Rattus norvegicus Rc3h2 (RING-type E3 ubiquitin transferase) [A0A0G2K9L3]

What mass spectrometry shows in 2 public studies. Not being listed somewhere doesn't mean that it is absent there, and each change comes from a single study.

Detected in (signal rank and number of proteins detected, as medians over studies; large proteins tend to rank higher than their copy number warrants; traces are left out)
- INS-1E cells [#6400 of 10000 (1 study)]

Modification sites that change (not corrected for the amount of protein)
- S980 and/or S981 phosphorylation (A0A0G2K9L3): DNP vs untreated — differentiated rat L6 myotubes — quantified only in DNP (n=4)
- S980 and/or S981 phosphorylation (A0A0G2K9L3): aripiprazole vs untreated — differentiated rat L6 myotubes — quantified only in aripiprazole (n=4)